== Receptor protein-tyrosine kinase (Egfr), Rattus norvegicus [G3V6K6] ==

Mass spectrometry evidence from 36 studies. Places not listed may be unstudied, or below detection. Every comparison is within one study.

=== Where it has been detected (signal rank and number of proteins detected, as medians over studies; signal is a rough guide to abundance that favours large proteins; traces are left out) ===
blood plasma	rank 120 of 230 (3 studies, 110 to 140)
cerebrospinal fluid	rank 440 of 990 (1 study)
bronchoalveolar lavage fluid	rank 540 of 1100 (1 study)
nucleus accumbens	rank 1200 of 4600 (1 study)
liver	rank 1300 of 3600 (8 studies, middle half 950 to 1500)
biotube graft	rank 880 of 1600 (1 study)
skeletal muscle	rank 1400 of 3400 (1 study)
medial amygdala	rank 1600 of 4500 (1 study)
right atrium	rank 2300 of 5700 (1 study)
left atrium	rank 2300 of 5600 (1 study)
submandibular gland	rank 2200 of 4700 (1 study)
lung	rank 3200 of 7600 (2 studies, 2000 to 4300)
cultured neuronal cells	rank 2900 of 6300 (1 study)
medial prefrontal cortex	rank 2500 of 4500 (1 study)
cortical neurons	rank 2500 of 4700 (1 study)
right ventricle	rank 2700 of 5300 (1 study)
spinal cord	rank 3200 of 7100 (1 study)
atrial cardiomyocytes	rank 2500 of 4400 (1 study)
left ventricle	rank 2800 of 5400 (1 study)
PC12 cells	rank 2600 of 3900 (1 study)
frontal cortex	rank 3500 of 6700 (1 study)
trigeminal ganglion	rank 3000 of 4800 (1 study)
testis	rank 3700 of 5600 (1 study)
heart	rank 4200 of 6500 (2 studies, 4000 to 4400)
kidney	rank 4700 of 7300 (3 studies, 2900 to 5400)
neurointermediate lobe of pituitary	rank 4700 of 7000 (1 study)
bone marrow mesenchymal stromal cells	rank 4900 of 7300 (1 study)
hippocampus	rank 5300 of 8500 (2 studies, 5100 to 5600)

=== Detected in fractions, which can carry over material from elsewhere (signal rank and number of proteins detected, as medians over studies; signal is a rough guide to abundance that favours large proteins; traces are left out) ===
cortical neurons, cell surface	rank 94 of 830 (1 study)
liver, microsomes	rank 740 of 5400 (1 study)

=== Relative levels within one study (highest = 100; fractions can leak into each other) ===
skeletal muscle 100, lung 46, kidney 28, testis 19
microvascular fragment spheroids 100, angiotumoroids 23

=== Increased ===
6 h after oleic acid vs before treatment — lung tissue of rats — 2.4× (n=3)
24 h after oleic acid vs before treatment — lung tissue of rats — 1.5× (n=3)
Tbx18 transduction vs GFP transduction — neonatal rat ventricular myocytes in culture — 1.5× (n=5)
cryoapplication spinal cord injury site vs intact (15 h) — spinal cord of adult Sprague-Dawley rats — 2.7× (n=2)

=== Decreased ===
angiotumoroid (tumor cells plus microvascular fragments) vs microvascular fragment spheroid — angiotumoroids of primary rat breast tumor cells co-cultured with adipose-derived microvascular fragments in low-attachment culture vs spheroids of rat adipose-derived microvascular fragments grown in low-attachment culture — 4.3× (n=4)

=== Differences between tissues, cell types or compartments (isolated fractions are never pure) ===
left atrium vs left ventricle — heart tissue of rats — 1.8× higher (n=3)
lung vs kidney — Rattus norvegicus — 1.5× higher (n=4)
leg muscle vs kidney — Rattus norvegicus — 3.4× higher (n=4)